# F2E6K2 (Predicted protein) in Hordeum vulgare

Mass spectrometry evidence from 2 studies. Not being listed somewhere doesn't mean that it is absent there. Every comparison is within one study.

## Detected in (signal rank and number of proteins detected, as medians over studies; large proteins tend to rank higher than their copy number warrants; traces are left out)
- root tip	no. 990 of 3900 (1 study)
- root	no. 720 of 1900 (1 study)
- shoot	no. 740 of 1800 (1 study)

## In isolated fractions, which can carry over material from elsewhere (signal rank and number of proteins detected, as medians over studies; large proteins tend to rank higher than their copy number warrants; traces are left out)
- root tip, chromosome-depleted fraction	no. 160 of 4200 (1 study)
- root tip, chromosomes	no. 700 of 3400 (1 study)